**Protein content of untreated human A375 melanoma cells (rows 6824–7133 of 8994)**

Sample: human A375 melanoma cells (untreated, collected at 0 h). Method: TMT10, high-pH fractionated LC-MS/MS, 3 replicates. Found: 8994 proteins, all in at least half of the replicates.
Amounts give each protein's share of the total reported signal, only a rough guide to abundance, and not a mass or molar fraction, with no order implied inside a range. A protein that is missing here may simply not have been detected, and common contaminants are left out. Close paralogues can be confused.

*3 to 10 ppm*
ATP-binding cassette sub-family A member 2 (ABCA2) [Q9BZC7]
Lysosomal cobalamin transporter ABCD4 (ABCD4) [O14678]
Acyl-coenzyme A thioesterase 13 (ACOT13) [Q9NPJ3]
Actin-like protein 8 (ACTL8) [Q9H568]
Disintegrin and metalloproteinase domain-containing protein 22 (ADAM22) [Q9P0K1]
Double-stranded RNA-specific editase 1 (ADARB1) [P78563]
Adenylate cyclase type 6 (ADCY6) [O43306]
Adhesion G-protein coupled receptor G6 (ADGRG6) [Q86SQ4]
Jouberin (AHI1) [Q8N157]
Angiopoietin-related protein 2 (ANGPTL2) [Q9UKU9]
Ankyrin repeat domain-containing protein 16 (ANKRD16) [Q6P6B7]
Ankyrin repeat domain-containing protein 39 (ANKRD39) [Q53RE8]
AP-4 complex subunit mu-1 (AP4M1) [O00189]
DNA-(apurinic or apyrimidinic site) endonuclease 2 (APEX2) [Q9UBZ4]
Rho GTPase-activating protein 27 (ARHGAP27) [Q6ZUM4]
Rho guanine nucleotide exchange factor 6 (ARHGEF6) [Q15052]
Sarcoplasmic/endoplasmic reticulum calcium ATPase regulator ARLN (ARLN) [Q8WVX3]
Armadillo repeat-containing protein 5 (ARMC5) [Q96C12]
Cyclic AMP-dependent transcription factor ATF-2 (ATF2) [P15336]
Cysteine protease ATG4C (ATG4C) [Q96DT6]
Ataxin-7 (ATXN7) [O15265]
Ataxin-7-like protein 3B (ATXN7L3B) [Q96GX2]
BAG family molecular chaperone regulator 4 (BAG4) [O95429]
BRCA1-associated RING domain protein 1 (BARD1) [Q99728]
BBSome complex member BBS7 (BBS7) [Q8IWZ6]
BET1 homolog (BET1) [O15155]
Basic helix-loop-helix ARNT-like protein 1 (BMAL1) [O00327]
F-box/WD repeat-containing protein 1A (BTRC) [Q9Y297]
UPF0449 protein C19orf25 (C19orf25) [Q9UFG5]
Uncharacterized protein C1orf50 (C1orf50) [Q9BV19]
Calcium/calmodulin-dependent protein kinase kinase 2 (CAMKK2) [Q96RR4]
Calpain-15 (CAPN15) [O75808]
Caveolin-2 (CAV2) [P51636]
3-oxoacyl-[acyl-carrier-protein] reductase (CBR4) [Q8N4T8]
G1/S-specific cyclin-E2 (CCNE2) [O96020]
Tumor necrosis factor receptor superfamily member 5 (CD40) [P25942]
CD70 antigen (CD70) [P32970]
Centromere protein N (CENPN) [Q96H22]
Centromere protein X (CENPX) [A8MT69]
Centrosomal protein of 164 kDa (CEP164) [Q9UPV0]
Centrosomal protein of 83 kDa (CEP83) [Q9Y592]
Carbohydrate sulfotransferase 3 (CHST3) [Q7LGC8]
Dual specificity protein kinase CLK2 (CLK2) [P49760]
Calsyntenin-3 (CLSTN3) [Q9BQT9]
Clusterin (CLU) [P10909]
Cordon-bleu protein-like 1 (COBLL1) [Q53SF7]
Coatomer subunit zeta-2 (COPZ2) [Q9P299]
Probable serine carboxypeptidase CPVL (CPVL) [Q9H3G5]
Capping protein-inhibiting regulator of actin dynamics (CRACD) [Q6ZU35]
Death domain-containing protein CRADD (CRADD) [P78560]
Protein cramped-like (CRAMP1) [Q96RY5]
Chondroitin sulfate N-acetylgalactosaminyltransferase 2 (CSGALNACT2) [Q8N6G5]
Cathepsin F (CTSF) [Q9UBX1]
Cytoplasmic FMR1-interacting protein 2 (CYFIP2) [Q96F07]
Cell cycle regulator of non-homologous end joining (CYREN) [Q9BWK5]
Probable ATP-dependent RNA helicase DDX60 (DDX60) [Q8IY21]
DENN domain-containing protein 4B (DENND4B) [O75064]
DEP domain-containing protein 1B (DEPDC1B) [Q8WUY9]
Derlin-2 (DERL2) [Q9GZP9]
Deubiquitinase DESI2 (DESI2) [Q9BSY9]
DNA fragmentation factor subunit beta (DFFB) [O76075]
Probable C-mannosyltransferase DPY19L4 (DPY19L4) [Q7Z388]
Protein dpy-30 homolog (DPY30) [Q9C005]
Probable E3 ubiquitin-protein ligase DTX2 (DTX2) [Q86UW9]
Segment polarity protein dishevelled homolog DVL-3 (DVL3) [Q92997]
Extracellular matrix protein 1 (ECM1) [Q16610]
EEF1A lysine methyltransferase 1 (EEF1AKMT1) [Q8WVE0]
EEF1A lysine methyltransferase 4 (EEF1AKMT4/EEF1AKMT4-ECE2) [P0DPD7]
Epidermal growth factor-like protein 7 (EGFL7) [Q9UHF1]
ELAV-like protein 4 (ELAVL4/ELAVL2) [P26378]
ETS-related transcription factor Elf-1 (ELF1) [P32519]
ETS domain-containing protein Elk-1 (ELK1) [P19419]
Transcription elongation factor 1 homolog (ELOF1) [P60002]
Ectonucleotide pyrophosphatase/phosphodiesterase family member 1 (ENPP1) [P22413]
Ephrin type-A receptor 1 (EPHA1) [P21709]
Epoxide hydrolase 4 (EPHX4) [Q8IUS5]
Epithelial splicing regulatory protein 2 (ESRP2) [Q9H6T0]
Protein FAM118A (FAM118A) [Q9NWS6]
Fanconi anemia group E protein (FANCE) [Q9HB96]
E3 ubiquitin-protein ligase FANCL (FANCL) [Q9NW38]
FAST kinase domain-containing protein 1, mitochondrial (FASTKD1) [Q53R41]
F-box/LRR-repeat protein 3 (FBXL3) [Q9UKT7]
Fc receptor-like A (FCRLA) [Q7L513]
Protein fem-1 homolog C (FEM1C) [Q96JP0]
Ferry endosomal RAB5 effector complex subunit 3 (FERRY3) [Q9NQ89]
Fibroblast growth factor receptor-like 1 (FGFRL1) [Q8N441]
Bis(5'-adenosyl)-triphosphatase (FHIT) [P49789]
Folliculin (FLCN) [Q8NFG4]
FLYWCH-type zinc finger-containing protein 1 (FLYWCH1) [Q4VC44]
Formin-like protein 1 (FMNL1) [O95466]
Forkhead box protein P4 (FOXP4) [Q8IVH2]
Polypeptide N-acetylgalactosaminyltransferase 10 (GALNT10) [Q86SR1]
Non-lysosomal glucosylceramidase (GBA2) [Q9HCG7]
Gametogenetin-binding protein 2 (GGNBP2) [Q9H3C7]
Beta-galactosidase-1-like protein 2 (GLB1L2) [Q8IW92]
Glycerol-3-phosphate acyltransferase 1, mitochondrial (GPAM) [Q9HCL2]
Vasculin (GPBP1) [Q86WP2]
GPN-loop GTPase 3 (GPN3) [Q9UHW5]
G-protein-signaling modulator 2 (GPSM2) [P81274]
Glutathione peroxidase 7 (GPX7) [Q96SL4]
Genetic suppressor element 1 (GSE1) [Q14687]
Glutathione S-transferase Mu 2 (GSTM2) [P28161]
GTP-binding protein 8 (GTPBP8) [Q8N3Z3]
Hyaluronan and proteoglycan link protein 3 (HAPLN3) [Q96S86]
DNA helicase B (HELB) [Q8NG08]
Adenosine 5'-monophosphoramidase HINT3 (HINT3) [Q9NQE9]
HLA class I histocompatibility antigen, alpha chain E (HLA-E) [P13747]
HMG domain-containing protein 4 (HMGXB4) [Q9UGU5]
Heparan-sulfate 6-O-sulfotransferase 2 (HS6ST2) [Q96MM7]
Iron-sulfur cluster co-chaperone protein HscB (HSCB) [Q8IWL3]
Heat shock protein beta-8 (HSPB8) [Q9UJY1]
Antiviral innate immune response effector IFIT1 (IFIT1) [P09914]
Interferon-induced transmembrane protein 3 (IFITM3) [Q01628]
Intraflagellar transport protein 20 homolog (IFT20) [Q8IY31]
Intraflagellar transport protein 52 homolog (IFT52) [Q9Y366]
Intraflagellar transport protein 80 homolog (IFT80) [Q9P2H3]
Insulin-like growth factor-binding protein 2 (IGFBP2) [P18065]
Insulin-like growth factor-binding protein 4 (IGFBP4) [P22692]
Interleukin-27 receptor subunit alpha (IL27RA) [Q6UWB1]
Protein ILRUN (ILRUN) [Q9H6K1]
Inhibitor of growth protein 5 (ING5) [Q8WYH8]
Inhibin beta A chain (INHBA) [P08476]
Inositol polyphosphate-4-phosphatase type I A (INPP4A) [Q96PE3]
Iron-sulfur cluster assembly 2 homolog, mitochondrial (ISCA2) [Q86U28]
Integral membrane protein 2C (ITM2C) [Q9NQX7]
2-oxoglutarate and iron-dependent oxygenase JMJD4 (JMJD4) [Q9H9V9]
Intermediate conductance calcium-activated potassium channel protein 4 (KCNN4) [O15554]
Keratinocyte-associated transmembrane protein 2 (KCT2) [Q8NC54]
BTB/POZ domain-containing adapter for CUL3-mediated RhoA degradation protein 1 (KCTD13) [Q8WZ19]
KH domain-containing, RNA-binding, signal transduction-associated protein 3 (KHDRBS3) [O75525]
Kinesin-like protein KIF7 (KIF7) [Q2M1P5]
Kelch-like protein 21 (KLHL21) [Q9UJP4]
Kelch-like protein 8 (KLHL8) [Q9P2G9]
Ragulator complex protein LAMTOR5 (LAMTOR5) [O43504]
La-related protein 1B (LARP1B) [Q659C4]
Phospholysine phosphohistidine inorganic pyrophosphate phosphatase (LHPP) [Q9H008]
Leucine-rich repeat serine/threonine-protein kinase 1 (LRRK1) [Q38SD2]
Tumor necrosis factor receptor superfamily member 3 (LTBR) [P36941]
Melanoma-associated antigen 11 (MAGEA11) [P43364]
Mastermind-like protein 1 (MAML1) [Q92585]
Epididymis-specific alpha-mannosidase (MAN2B2) [Q9Y2E5]
Dual specificity mitogen-activated protein kinase kinase 5 (MAP2K5) [Q13163]
Mitogen-activated protein kinase kinase kinase kinase 2 (MAP4K2) [Q12851]
Mediator of RNA polymerase II transcription subunit 26 (MED26) [O95402]
Methionine aminopeptidase 1D, mitochondrial (METAP1D) [Q6UB28]
E3 ubiquitin-protein ligase MIB2 (MIB2) [Q96AX9]
Mitoguardin 1 (MIGA1) [Q8NAN2]
MIT domain-containing protein 1 (MITD1) [Q8WV92]
Microphthalmia-associated transcription factor (MITF) [O75030]
Melanophilin (MLPH) [Q9BV36]
MLX-interacting protein (MLXIP) [Q9HAP2]
Molybdenum cofactor biosynthesis protein 1 (MOCS1) [Q9NZB8]
MORC family CW-type zinc finger protein 4 (MORC4) [Q8TE76]
rRNA methyltransferase 2, mitochondrial (MRM2) [Q9UI43]
Small ribosomal subunit protein uS11m (MRPS11) [P82912]
Magnesium transporter MRS2 homolog, mitochondrial (MRS2) [Q9HD23]
Myocardin-related transcription factor A (MRTFA) [Q969V6]
Mitochondrial amidoxime reducing component 2 (MTARC2) [Q969Z3]
Transcription termination factor 1, mitochondrial (MTERF1) [Q99551]
Mitochondrial transcription rescue factor 1 (MTRES1) [Q9P0P8]
Structure-specific endonuclease subunit MUS81 (MUS81) [Q96NY9]
NEDD4-binding protein 2-like 2 (N4BP2L2) [Q92802]
N-alpha-acetyltransferase 80 (NAA80) [Q93015]
H/ACA ribonucleoprotein complex non-core subunit NAF1 (NAF1) [Q96HR8]
Neurobeachin (NBEA) [Q8NFP9]
Nuclear receptor coactivator 1 (NCOA1) [Q15788]
NADPH-dependent diflavin oxidoreductase 1 (NDOR1) [Q9UHB4]
Nectin-1 (NECTIN1) [Q15223]
Endonuclease 8-like 2 (NEIL2) [Q969S2]
Ninein (NIN) [Q8N4C6]
Nucleolar protein 3 (NOL3) [O60936]
Nucleolar protein 4-like (NOL4L) [Q96MY1]
Overexpressed in colon carcinoma 1 protein (OCC1) [Q8TAD7]
2-oxoglutarate and iron-dependent oxygenase domain-containing protein 3 (OGFOD3) [Q6PK18]
Oxysterol-binding protein-related protein 1 (OSBPL1A) [Q9BXW6]
OTU domain-containing protein 3 (OTUD3) [Q5T2D3]
Protein-L-isoaspartate O-methyltransferase domain-containing protein 2 (PCMTD2) [Q9NV79]
Programmed cell death protein 7 (PDCD7) [Q8N8D1]
Peroxisomal membrane protein PEX13 (PEX13) [Q92968]
GPI-N-acetylgalactosamine transferase PGAP4 (PGAP4) [Q9BRR3]
Pyroglutamyl-peptidase 1 (PGPEP1) [Q9NXJ5]
PH domain leucine-rich repeat-containing protein phosphatase 2 (PHLPP2) [Q6ZVD8]
GPI ethanolamine phosphate transferase 3, catalytic subunit (PIGO) [Q8TEQ8]
Phospholipase A and acyltransferase 3 (PLAAT3) [P53816]
Phospholipase D1 (PLD1) [Q13393]
Phospholipase D2 (PLD2) [O14939]
Pleckstrin homology domain-containing family B member 2 (PLEKHB2) [Q96CS7]
Pleckstrin homology domain-containing family H member 3 (PLEKHH3) [Q7Z736]
Proteolipid protein 2 (PLP2) [Q04941]
Phospholipid phosphatase 1 (PLPP1) [O14494]
Plexin-D1 (PLXND1) [Q9Y4D7]
DNA-directed RNA polymerase III subunit RPC8 (POLR3H) [Q9Y535]
Ribonuclease P/MRP protein subunit POP5 (POP5) [Q969H6]
Inositol hexakisphosphate and diphosphoinositol-pentakisphosphate kinase 1 (PPIP5K1) [Q6PFW1]
Protein phosphatase 1 regulatory subunit 14B (PPP1R14B) [Q96C90]
Protein phosphatase 1 regulatory subunit 16A (PPP1R16A) [Q96I34]
Protein phosphatase 1 regulatory subunit 35 (PPP1R35) [Q8TAP8]
Protein phosphatase PTC7 homolog (PPTC7) [Q8NI37]
Prostamide/prostaglandin F synthase (PRXL2B) [Q8TBF2]
Presenilin-1 (PSEN1) [P49768]
Protein tyrosine phosphatase type IVA 1 (PTP4A1) [Q93096]
Ras-related protein Rab-4B (RAB4B) [P61018]
DNA repair protein RAD51 homolog 3 (RAD51C) [O43502]
Cell cycle checkpoint control protein RAD9A (RAD9A) [Q99638]
Reticulocalbin-3 (RCN3) [Q96D15]
Receptor expression-enhancing protein 6 (REEP6) [Q96HR9]
RE1-silencing transcription factor (REST) [Q13127]
Raftlin (RFTN1) [Q14699]
E3 ubiquitin-protein ligase RFWD3 (RFWD3) [Q6PCD5]
Inactive rhomboid protein 2 (RHBDF2) [Q6PJF5]
Retinaldehyde-binding protein 1 (RLBP1) [P12271]
E3 ubiquitin-protein ligase RLIM (RLIM) [Q9NVW2]
Rho-related GTP-binding protein RhoE (RND3) [P61587]
RING finger protein 141 (RNF141) [Q8WVD5]
Reticulon-2 (RTN2) [O75298]
Rotatin (RTTN) [Q86VV8]
Protein RUFY3 (RUFY3) [Q7L099]
AP-4 complex accessory subunit RUSC1 (RUSC1) [Q9BVN2]
Sterol regulatory element-binding protein cleavage-activating protein (SCAP) [Q12770]
Secernin-2 (SCRN2) [Q96FV2]
Vesicle-trafficking protein SEC22a (SEC22A) [Q96IW7]
Selenocysteine insertion sequence-binding protein 2 (SECISBP2) [Q96T21]
Serine incorporator 1 (SERINC1) [Q9NRX5]
SH2B adapter protein 3 (SH2B3) [Q9UQQ2]
SH3 domain-binding protein 5 (SH3BP5) [O60239]
SH2 domain-containing adapter protein B (SHB) [Q15464]
Protein SHQ1 homolog (SHQ1) [Q6PI26]
Protein Shroom1 (SHROOM1) [Q2M3G4]
Apoptosis regulatory protein Siva (SIVA1) [O15304]
Ski-like protein (SKIL) [P12757]
Natural resistance-associated macrophage protein 2 (SLC11A2) [P49281]
Solute carrier family 12 member 6 (SLC12A6) [Q9UHW9]
Sialin (SLC17A5) [Q9NRA2]
Excitatory amino acid transporter 3 (SLC1A1) [P43005]
Kidney mitochondrial carrier protein 1 (SLC25A30) [Q5SVS4]
Solute carrier family 26 member 6 (SLC26A6) [Q9BXS9]
Probable RNA polymerase II nuclear localization protein SLC7A6OS (SLC7A6OS) [Q96CW6]
Sodium/hydrogen exchanger 6 (SLC9A6) [Q92581]
Sodium/hydrogen exchanger 7 (SLC9A7) [Q96T83]
snRNA-activating protein complex subunit 2 (SNAPC2) [Q13487]
SNF-related serine/threonine-protein kinase (SNRK) [Q9NRH2]
Sorting nexin-24 (SNX24) [Q9Y343]
Sorbin and SH3 domain-containing protein 1 (SORBS1) [Q9BX66]
Ankyrin repeat domain-containing protein SOWAHC (SOWAHC) [Q53LP3]
Transcription factor Sp2 (SP2) [Q02086]
Polyprenal reductase (SRD5A3) [Q9H8P0]
Suppressor of tumorigenicity 7 protein (ST7) [Q9NRC1]
Metalloreductase STEAP3 (STEAP3) [Q658P3]
Stimulator of interferon genes protein (STING1) [Q86WV6]
Serine/threonine-protein kinase 25 (STK25) [O00506]
Serine/threonine-protein kinase 32C (STK32C) [Q86UX6]
Serine/threonine-protein kinase 35 (STK35) [Q8TDR2]
Syntaxin-binding protein 5 (STXBP5) [Q5T5C0]
TGF-beta-activated kinase 1 and MAP3K7-binding protein 2 (TAB2) [Q9NYJ8]
TGF-beta-activated kinase 1 and MAP3K7-binding protein 3 (TAB3) [Q8N5C8]
Transgelin (TAGLN) [Q01995]
TBC1 domain family member 7 (TBC1D7) [Q9P0N9]
Tudor and KH domain-containing protein (TDRKH) [Q9Y2W6]
Poly(A) RNA polymerase GLD2 (TENT2) [Q6PIY7]
Homeobox protein TGIF1 (TGIF1) [Q15583]
Peroxynitrite isomerase THAP4 (THAP4) [Q8WY91]
Treslin (TICRR) [Q7Z2Z1]
Mitochondrial import inner membrane translocase subunit Tim17-A (TIMM17A) [Q99595]
Mitochondrial import inner membrane translocase subunit Tim29 (TIMM29) [Q9BSF4]
Protein lifeguard 3 (TMBIM1) [Q969X1]
Transmembrane and coiled-coil domain-containing protein 6 (TMCO6) [Q96DC7]
Transmembrane emp24 domain-containing protein 3 (TMED3) [Q9Y3Q3]
Transmembrane protein 160 (TMEM160) [Q9NX00]
Transmembrane protein 19 (TMEM19) [Q96HH6]
Transmembrane protein 208 (TMEM208) [Q9BTX3]
Membralin (TMEM259) [Q4ZIN3]
Transmembrane protein 41B (TMEM41B) [Q5BJD5]
Mechanosensitive cation channel TMEM63A (TMEM63A) [O94886]
Transmembrane protein 65 (TMEM65) [Q6PI78]
Tropomodulin-2 (TMOD2) [Q9NZR1]
Transmembrane and ubiquitin-like domain-containing protein 2 (TMUB2) [Q71RG4]
BTB/POZ domain-containing adapter for CUL3-mediated RhoA degradation protein 2 (TNFAIP1) [Q13829]
Poly [ADP-ribose] polymerase tankyrase-1 (TNKS) [O95271]
Tensin-4 (TNS4) [Q8IZW8]
Translocating chain-associated membrane protein 2 (TRAM2) [Q15035]
E3 ubiquitin-protein ligase TRIM62 (TRIM62) [Q9BVG3]
tRNA wybutosine-synthesizing protein 2 homolog (TRMT12) [Q53H54]
Thiosulfate sulfurtransferase/rhodanese-like domain-containing protein 2 (TSTD2) [Q5T7W7]
Tuftelin (TUFT1) [Q9NNX1]
Ubiquitin-conjugating enzyme E2 B (UBE2B) [P63146]
UL16-binding protein 2 (ULBP2/RAET1G/RAET1L) [Q9BZM5]
Ubiquinol-cytochrome-c reductase complex assembly factor 3 (UQCC3) [Q6UW78]
Ubiquitin carboxyl-terminal hydrolase 46 (USP46) [P62068]
Vezatin (VEZT) [Q9HBM0]
Protein WWC2 (WWC2) [Q6AWC2]
Zinc finger BED domain-containing protein 5 (ZBED5) [Q49AG3]
Zinc finger and BTB domain-containing protein 1 (ZBTB1) [Q9Y2K1]
Zinc finger and BTB domain-containing protein 48 (ZBTB48) [P10074]
Zinc finger CCCH domain-containing protein 3 (ZC3H3) [Q8IXZ2]
Zinc finger CCCH-type antiviral protein 1-like (ZC3HAV1L) [Q96H79]
Zinc finger CCHC domain-containing protein 10 (ZCCHC10) [Q8TBK6]
Zinc finger FYVE domain-containing protein 21 (ZFYVE21) [Q9BQ24]
Protrudin (ZFYVE27) [Q5T4F4]
Zinc finger MYM-type protein 6 (ZMYM6) [O95789]
Zinc finger protein 131 (ZNF131) [P52739]
Zinc finger protein OZF (ZNF146) [Q15072]
Zinc finger protein 22 (ZNF22) [P17026]
Zinc finger protein 516 (ZNF516) [Q92618]
Zinc finger protein 552 (ZNF552/ZNF814) [Q9H707]
Zinc finger protein 579 (ZNF579) [Q8NAF0]
Zinc finger protein 593 (ZNF593) [O00488]
Zinc finger protein 655 (ZNF655) [Q8N720]
Zinc finger protein 768 (ZNF768) [Q9H5H4]
Zinc finger protein 791 (ZNF791) [Q3KP31]
Zinc finger-containing ubiquitin peptidase 1 (ZUP1) [Q96AP4]